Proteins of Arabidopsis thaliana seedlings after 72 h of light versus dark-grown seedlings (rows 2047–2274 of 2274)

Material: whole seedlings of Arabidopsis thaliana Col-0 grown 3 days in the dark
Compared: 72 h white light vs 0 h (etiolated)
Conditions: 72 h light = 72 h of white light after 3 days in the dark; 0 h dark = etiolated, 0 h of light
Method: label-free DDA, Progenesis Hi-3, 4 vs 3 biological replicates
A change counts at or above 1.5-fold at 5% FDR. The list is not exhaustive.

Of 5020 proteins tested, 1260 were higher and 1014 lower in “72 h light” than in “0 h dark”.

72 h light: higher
ATP-dependent Clp protease ATP-binding subunit CLPT2, chloroplastic (CLPT2): 1.9x, 4/4 agree; Cell division protein FtsY homolog, chloroplastic (CPFTSY): 1.9x, 4/4 agree; Probable inactive receptor kinase At2g26730 (At2g26730): 1.9x, 4/4 agree; Probable glutamyl endopeptidase, chloroplastic (GEP): 1.9x, 4/4 agree; Bet v I/Major latex protein domain-containing protein (At4g23680): 1.9x, 4/4 agree; (thale cress) hypothetical protein (At3g48800): 1.9x, 4/4 agree; AT2G37970.1: 1.9x, 4/4 agree; ACT domain-containing protein ACR12 (ACR12): 1.9x, 4/4 agree; At5g10460 (At5g10460): 1.9x, 4/4 agree; Probable plastid-lipid-associated protein 3, chloroplastic (PAP3): 1.9x, 4/4 agree; NADPH-dependent oxidoreductase 2-alkenal reductase (AER): 1.9x, 4/4 agree; Hyperosmolality-gated Ca2+ permeable channel 3.1 (OSCA3.1): 1.9x, 4/4 agree; Non-specific lipid transfer protein GPI-anchored 6 (LTPG6): 1.9x, 4/4 agree; Uncharacterized protein At1g21065 (At1g21065): 1.9x, 4/4 agree; B3 domain-containing transcription factor VRN1 (VRN1): 1.9x, 4/4 agree; Calmodulin-like protein 10 (CML10): 1.9x, 4/4 agree; Light-harvesting complex-like protein 3 isotype 2, chloroplastic (LIL3.2): 1.9x, 4/4 agree; EP1-like glycoprotein 2 (At1g78830): 1.9x, 4/4 agree; Cinnamyl alcohol dehydrogenase 4 (CAD4): 1.8x, 4/4 agree; Protein KTI12 homolog (KTI12): 1.8x, 4/4 agree; Uncharacterized protein At2g32170 (At2g32170): 1.8x, 4/4 agree; Large ribosomal subunit protein eL13z (RPL13B/RPL13C): 1.8x, 4/4 agree; 4-hydroxy-tetrahydrodipicolinate reductase 1, chloroplastic (DAPB1/DAPB2): 1.8x, 4/4 agree.
Aconitate hydratase 2, mitochondrial (ACO2): 1.8x, 4/4 agree; ATP-dependent 6-phosphofructokinase 1 (PFK1/PFK6): 1.8x, 4/4 agree; NAD(P)-binding Rossmann-fold superfamily protein (At5g15910): 1.8x, 4/4 agree; AT3G61820.1: 1.8x, 4/4 agree; Small ribosomal subunit protein uS5z (RPS2A/RPS2B/RPS2D): 1.8x, 4/4 agree; Histidinol dehydrogenase, chloroplastic (HISN8): 1.8x, 4/4 agree; Thiosulfate/3-mercaptopyruvate sulfurtransferase 2 (STR2): 1.8x, 4/4 agree; Beta-fructofuranosidase, insoluble isoenzyme CWINV3 (CWINV3): 1.8x, 4/4 agree; 3-isopropylmalate dehydratase large subunit, chloroplastic (IIL1): 1.8x, 4/4 agree; Histidine--tRNA ligase, chloroplastic/mitochondrial (At3g46100): 1.8x, 4/4 agree; Large ribosomal subunit protein uL13z (RPL13AA): 1.8x, 4/4 agree; Uncharacterized protein At5g24690 (At5g24690): 1.8x, 4/4 agree; SIN-like family protein (At5g49530): 1.8x, 4/4 agree; Ferredoxin C 1, chloroplastic (FDC1): 1.8x, 4/4 agree; AT3G61540.1: 1.8x, 4/4 agree; DEAD-box ATP-dependent RNA helicase 50 (RH50): 1.8x, 4/4 agree; Argininosuccinate synthase, chloroplastic (At4g24830): 1.8x, 4/4 agree; Protein TIC 100 (TIC100): 1.8x, 4/4 agree; Threonine synthase 1, chloroplastic (TS1/TS2): 1.8x, 4/4 agree; Methionine aminopeptidase 1B, chloroplastic (MAP1B): 1.8x, 4/4 agree; ARM repeat superfamily protein (At1g23180): 1.8x, 4/4 agree; Superoxide dismutase [Fe] 3, chloroplastic (FSD3): 1.8x, 4/4 agree; Cytochrome b-c1 complex subunit 7-1, mitochondrial (QCR7-1/QCR7-2): 1.8x, 4/4 agree.
6-phosphofructo-2-kinase/fructose-2,6-bisphosphatase (FKFBP): 1.8x, 4/4 agree; Phosphoribosylaminoimidazole-succinocarboxamide synthase, chloroplastic (PUR7): 1.8x, 4/4 agree; Uncharacterized protein AT4g09040 (At4g09040): 1.8x, 4/4 agree; (thale cress) hypothetical protein (At1g52670): 1.8x, 4/4 agree; Putative 3'(2'),5'-bisphosphate nucleotidase, mitochondrial (At4g05090): 1.8x, 4/4 agree; 5'-3' exoribonuclease 3 (XRN3): 1.8x, 4/4 agree; Protein AIG2 A (AIG2A): 1.8x, 4/4 agree; AT5g14910/F2G14_30 (At5g14910): 1.8x, 4/4 agree; Beta carbonic anhydrase 5, chloroplastic (BCA5): 1.8x, 4/4 agree; Protein PLASTID TRANSCRIPTIONALLY ACTIVE 12, chloroplastic (PTAC12): 1.8x, 4/4 agree; AT1G51805.1: 1.8x, 4/4 agree; Dynamin-2B (DRP2B): 1.8x, 4/4 agree; Glutathione S-transferase U27 (GSTU27): 1.8x, 4/4 agree; Coproporphyrinogen-III oxidase 1, chloroplastic (CPX1): 1.8x, 4/4 agree; Receptor-kinase isolog (At1g10850): 1.8x, 4/4 agree; Stress-induced protein KIN2 (KIN2): 1.8x, 4/4 agree; Protein SWEETIE (SWEETIE): 1.8x, 4/4 agree; Soluble inorganic pyrophosphatase 2 (PPA2): 1.8x, 4/4 agree; Serine/threonine-protein kinase STY17 (STY17): 1.8x, 4/4 agree; Nascent polypeptide-associated complex subunit alpha-like protein 5 (At1g33040): 1.8x, 4/4 agree; Phenylalanine ammonia-lyase 2 (PAL2): 1.8x, 4/4 agree; tRNA/rRNA methyltransferase SpoU type domain-containing protein (At4g15520): 1.8x, 4/4 agree; Uncharacterized protein At5g15610 (At5g15610): 1.8x, 4/4 agree.
Small ribosomal subunit protein eS24y (RPS24B): 1.8x, 4/4 agree; Oxidoreductase/transition metal ion-binding protein (DUF3531) (At4g29400): 1.8x, 4/4 agree; Histone H2B.10 (At5g22880/At2g28720/At2g37470/…): 1.8x, 4/4 agree; NADP-dependent glyceraldehyde-3-phosphate dehydrogenase (ALDH11A3): 1.7x, 4/4 agree; At2g10940/F15K19.1 (At2g10940): 1.7x, 4/4 agree; Phenylalanine ammonia-lyase 1 (PAL1): 1.7x, 4/4 agree; Serine/threonine-protein phosphatase 2A 65 kDa regulatory subunit A gamma isoform (PP2AA3): 1.7x, 4/4 agree; HINT 2 (At1g31160): 1.7x, 4/4 agree; Emb2004 (At1g10510): 1.7x, 4/4 agree; Large ribosomal subunit protein eL6x (RPL6C/RPL6B): 1.7x, 4/4 agree; Succinate dehydrogenase assembly factor 4, mitochondrial (At5g67490): 1.7x, 4/4 agree; AT1G25260.1: 1.7x, 4/4 agree; Glutaredoxin-like protein (At4g08280): 1.7x, 4/4 agree; Peroxidase 47 (PER47): 1.7x, 4/4 agree; S-sulfo-L-cysteine synthase (O-acetyl-L-serine-dependent), chloroplastic (CS26): 1.7x, 4/4 agree; Tryptophan synthase alpha chain, chloroplastic (TSA1): 1.7x, 4/4 agree; Spermidine synthase 2 (SPDSYN2): 1.7x, 4/4 agree; Leucine-rich repeat extensin-like protein 5 (LRX5): 1.7x, 4/4 agree; AT3G49990.1: 1.7x, 4/4 agree; Chaperone protein ClpB3, chloroplastic (CLPB3): 1.7x, 4/4 agree; NO-associated protein 1, chloroplastic/mitochondrial (NOA1): 1.7x, 4/4 agree; Glucan endo-1,3-beta-glucosidase 1 (At1g11820): 1.7x, 4/4 agree; Uncharacterized oxidoreductase At4g09670 (At4g09670): 1.7x, 4/4 agree.
Large ribosomal subunit protein P1y (RPP1C): 1.7x, 4/4 agree; Peptidase A1 domain-containing protein (At5g07030): 1.7x, 4/4 agree; DPP6 N-terminal domain-like protein (At1g21680): 1.7x, 4/4 agree; Ribosome biogenesis regulatory protein homolog (At2g37990): 1.7x, 4/4 agree; Abscisic acid receptor PYL1 (PYL1): 1.7x, 4/4 agree; Small ribosomal subunit protein uS5x (RPS2C): 1.7x, 4/4 agree; Biotin carboxylase, chloroplastic (CAC2): 1.7x, 4/4 agree; AT1G48860.1: 1.7x, 4/4 agree; Mannose-1-phosphate guanylyltransferase 1 (CYT1): 1.7x, 4/4 agree; Tetraspanin-3 (TET3): 1.7x, 4/4 agree; RPM1-interacting protein 4 (RIN4): 1.7x, 4/4 agree; Methyl-CpG-binding domain-containing protein 10 (MBD10): 1.7x, 4/4 agree; (thale cress) hypothetical protein (At1g24610): 1.7x, 4/4 agree; non-specific serine/threonine protein kinase (At3g15220): 1.7x, 4/4 agree; Probable nucleolar protein 5-2 (NOP5-2): 1.7x, 4/4 agree; Presequence protease 2, chloroplastic/mitochondrial (PREP2): 1.7x, 4/4 agree; V-type proton ATPase subunit a3 (VHA-a3): 1.7x, 4/4 agree; sn-2 acyl-lipid omega-3 desaturase (ferredoxin), chloroplastic (FAD7/FAD3): 1.7x, 4/4 agree; U-box domain-containing protein 4 (PUB4): 1.7x, 4/4 agree; AT5G35430.1: 1.7x, 4/4 agree; Synaptotagmin-1 (SYT1): 1.7x, 4/4 agree; Glutathione S-transferase U19 (GSTU19): 1.7x, 4/4 agree; PDZ domain-containing protein (At5g57950): 1.7x, 4/4 agree.
Small ribosomal subunit protein eS10y (RPS10B): 1.7x, 4/4 agree; Methionine aminopeptidase 2B (MAP2B): 1.7x, 4/4 agree; AT1G04530.1: 1.7x, 4/4 agree; rRNA biogenesis protein RRP5 (RRP5): 1.7x, 4/4 agree; CobW C-terminal domain-containing protein (At1g80480): 1.7x, 4/4 agree; AT4G16060.1: 1.7x, 4/4 agree; 65-kDa microtubule-associated protein 1 (MAP65-1): 1.7x, 4/4 agree; Jacalin-related lectin 22 (JAL22): 1.7x, 4/4 agree; Protein TRIGALACTOSYLDIACYLGLYCEROL 2, chloroplastic (TGD2): 1.7x, 4/4 agree; Protein TIC 40, chloroplastic (TIC40): 1.7x, 4/4 agree; Assimilatory sulfite reductase (ferredoxin), chloroplastic (SIR): 1.7x, 4/4 agree; Glucose-6-phosphate isomerase, cytosolic (PGIC): 1.7x, 4/4 agree; Cysteine synthase 1 (OASA1/OASA2): 1.7x, 4/4 agree; Probable galactinol--sucrose galactosyltransferase 5 (RFS5): 1.7x, 4/4 agree; Flavone 3'-O-methyltransferase 1 (OMT1): 1.7x, 4/4 agree; Glucan endo-1,3-beta-glucosidase 5 (At4g31140): 1.7x, 4/4 agree; Proline--tRNA ligase, chloroplastic/mitochondrial (OVA6): 1.7x, 4/4 agree; Glutathione reductase, chloroplastic (EMB2360): 1.7x, 4/4 agree; Small ribosomal subunit protein cS22 (PSRP2): 1.7x, 4/4 agree; 3-isopropylmalate dehydrogenase 1, chloroplastic (IMDH1): 1.7x, 4/4 agree; Ribosome-recycling factor, chloroplastic (RRF): 1.7x, 4/4 agree; Uncharacterized protein (At2g04650): 1.7x, 4/4 agree; Nuclear cap-binding protein subunit 2 (CBP20): 1.7x, 4/4 agree.
CREG-like beta-barrel domain-containing protein (At1g51560): 1.6x, 4/4 agree; Chorismate synthase, chloroplastic (EMB1144): 1.6x, 4/4 agree; Bifunctional monothiol glutaredoxin-S16, chloroplastic (GRXS16): 1.6x, 4/4 agree; Protein TOC75-3, chloroplastic (TOC75-3): 1.6x, 4/4 agree; MLP-like protein 34 (MLP34/MLP31): 1.6x, 4/4 agree; Mitochondrial carnitine/acylcarnitine carrier-like protein (BOU): 1.6x, 4/4 agree; Plastidial pyruvate kinase 2 (PKP2): 1.6x, 4/4 agree; Dihydrolipoyllysine-residue acetyltransferase component 5 of pyruvate dehydrogenase complex, chloroplastic (EMB3003): 1.6x, 4/4 agree; Protein PLASTID TRANSCRIPTIONALLY ACTIVE 10 (PTAC10): 1.6x, 4/4 agree; Protein RETICULATA-RELATED 4, chloroplastic (RER4): 1.6x, 4/4 agree; Biotin carboxyl carrier protein of acetyl-CoA carboxylase 2, chloroplastic (BCCP2): 1.6x, 4/4 agree; Adenylosuccinate synthetase, chloroplastic (PURA): 1.6x, 4/4 agree; Early nodulin-like protein 15 (ENODL15): 1.6x, 4/4 agree; Diaminopimelate decarboxylase 1, chloroplastic (LYSA1/LYSA2): 1.6x, 4/4 agree; (thale cress) hypothetical protein (At4g37300): 1.6x, 4/4 agree; Enoyl reductase (ER) domain-containing protein (At4g21580): 1.6x, 4/4 agree; GTP-binding protein OBGC, chloroplastic (OBGL): 1.6x, 4/4 agree; Jacalin-related lectin 35 (JAL35): 1.6x, 4/4 agree; Large ribosomal subunit protein uL4y (RPL4D): 1.6x, 4/4 agree; ABC transporter G family member 36 (ABCG36/ABCG29/ABCG40/…): 1.6x, 4/4 agree; Polyadenylate-binding protein RBP47B' (RBP47B'): 1.6x, 4/4 agree; Probable protein phosphatase 2C 9 (At1g22280): 1.6x, 4/4 agree; Putative DNA-binding protein At1g48610 (At1g48610): 1.6x, 4/4 agree.
AT5G38530.1: 1.6x, 4/4 agree; Red chlorophyll catabolite reductase, chloroplastic (RCCR): 1.6x, 4/4 agree; Carbon catabolite repressor protein 4 homolog 1 (CCR4-1): 1.6x, 4/4 agree; 3-isopropylmalate dehydratase small subunit 1 (SSU1): 1.6x, 4/4 agree; Uncharacterized protein At3g12080 (At3g12080): 1.6x, 4/4 agree; DEAD-box ATP-dependent RNA helicase 26 (RH26): 1.6x, 4/4 agree; Probable phosphoglucomutase, cytoplasmic 2 (At1g70730): 1.6x, 4/4 agree; Sorbitol dehydrogenase (SDH): 1.6x, 4/4 agree; Large ribosomal subunit protein uL22z (RPL17A/RPL17B): 1.6x, 4/4 agree; Nucleusenvelope protein (At2g43630): 1.6x, 4/4 agree; Glutathione S-transferase F6 (GSTF6): 1.6x, 4/4 agree; Acylamino-acid-releasing enzyme (AARE): 1.6x, 4/4 agree; Pentatricopeptide repeat-containing protein At4g16390, chloroplastic (P67): 1.6x, 4/4 agree; Rhodanese-like domain-containing protein 4A, chloroplastic (STR4A): 1.6x, 4/4 agree; Early nodulin-like protein 14 (ENODL14): 1.6x, 4/4 agree; Uncharacterized protein At2g35820 (At2g35820): 1.6x, 4/4 agree; Protein SUPPRESSOR OF K(+) TRANSPORT GROWTH DEFECT 1 (SKD1): 1.6x, 4/4 agree; Probable glutathione peroxidase 5 (GPX5): 1.6x, 4/4 agree; Monodehydroascorbate reductase 1, peroxisomal (MDAR1): 1.6x, 4/4 agree; La-related protein 1A (LARP1A): 1.6x, 4/4 agree; Probable desiccation-related protein LEA14 (LEA14): 1.6x, 4/4 agree; Plant UBX domain-containing protein 7 (PUX7): 1.6x, 4/4 agree; (thale cress) hypothetical protein (At5g19140): 1.6x, 4/4 agree.
Transportin-1 (TRN1): 1.6x, 4/4 agree; Large ribosomal subunit protein eL6z (RPL6A): 1.6x, 4/4 agree; ADP,ATP carrier protein 1, chloroplastic (AATP1): 1.6x, 4/4 agree; 3-phosphoshikimate 1-carboxyvinyltransferase, chloroplastic (At2g45300): 1.6x, 4/4 agree; Sirohydrochlorin ferrochelatase, chloroplastic (SIRB): 1.6x, 4/4 agree; At1g21440 (At1g21440): 1.6x, 4/4 agree; Glutathione S-transferase U25 (GSTU25): 1.6x, 4/4 agree; AT5G19820.1: 1.6x, 4/4 agree; ABC transporter E family member 2 (ABCE2): 1.6x, 4/4 agree; S-alkyl-thiohydroximate lyase SUR1 (SUR1): 1.6x, 4/4 agree; 3-isopropylmalate dehydrogenase 2, chloroplastic (IMDH2): 1.6x, 4/4 agree; Eukaryotic initiation factor 4A-2 (TIF4A-2): 1.6x, 4/4 agree; Eukaryotic initiation factor 4A-1 (EIF4A1/TIF4A-3): 1.6x, 4/4 agree; Serine/threonine-protein phosphatase 2A 65 kDa regulatory subunit A beta isoform (PP2AA2): 1.6x, 4/4 agree; Lactoylglutathione lyase (At1g08110): 1.5x, 4/4 agree; N-acyl-aliphatic-L-amino acid amidohydrolase (At4g38220): 1.5x, 4/4 agree; Tetratricopeptide SHNi-TPR domain-containing protein (At4g37210): 1.5x, 4/4 agree; Imidazole glycerol phosphate synthase hisHF, chloroplastic (HISN4): 1.5x, 4/4 agree; Haloacid dehalogenase-like hydrolase domain-containing protein At2g33255 (At2g33255): 1.5x, 4/4 agree; Nascent polypeptide-associated complex subunit alpha-like protein 2 (At3g49470): 1.5x, 4/4 agree; Inosine-5'-monophosphate dehydrogenase 2 (At1g16350): 1.5x, 4/4 agree; Inositol hexakisphosphate and diphosphoinositol-pentakisphosphate kinase VIP1 (VIP1/VIP2): 1.5x, 4/4 agree; Peroxidase 34 (PER34/PER38): 1.5x, 4/4 agree.
Nitrilase 1 (NIT1): 1.5x, 4/4 agree; Insulin-degrading enzyme-like 1, peroxisomal (PXM16/At3g57470): 1.5x, 4/4 agree; Probable pre-mRNA-splicing factor ATP-dependent RNA helicase DEAH5 (At3g26560): 1.5x, 4/4 agree; UDP-glycosyltransferase 74B1 (UGT74B1): 1.5x, 4/4 agree; Small ribosomal subunit protein eS17y (RPS17B): 1.5x, 4/4 agree; Uncharacterized protein At2g38770 (At2g38770): 1.5x, 4/4 agree; Pre-mRNA-splicing factor SPF27 homolog (MOS4): 1.5x, 4/4 agree; Probable mitochondrial saccharopine dehydrogenase-like oxidoreductase At5g39410 (At5g39410): 1.5x, 4/4 agree; 4-coumarate--CoA ligase 2 (4CL2): 1.5x, 4/4 agree; Jacalin-related lectin 33 (JAL33): 1.5x, 4/4 agree; Annexin D1 (ANN1): 1.5x, 4/4 agree; 26S proteasome regulatory subunit RPN13 (RPN13): 1.5x, 4/4 agree; GYF domain-containing protein (At1g24300): 1.5x, 4/4 agree; Pyridoxal phosphate homeostasis protein (At1g11930): 1.5x, 4/4 agree; Protein HGH1 homolog (At1g14300): 1.5x, 4/4 agree; LL-diaminopimelate aminotransferase, chloroplastic (DAP): 1.5x, 4/4 agree; Amidophosphoribosyltransferase 2, chloroplastic (ASE2/ASE3): 1.5x, 4/4 agree; Eukaryotic translation initiation factor 3 subunit like protein (At3g11400): 1.5x, 4/4 agree; Large ribosomal subunit protein eL36x (RPL36C/RPL36B): 1.5x, 4/4 agree; Small ribosomal subunit protein eS7z (RPS7A): 1.5x, 4/4 agree; Lysine-specific demethylase JMJ30 (JMJ30): 1.5x, 4/4 agree.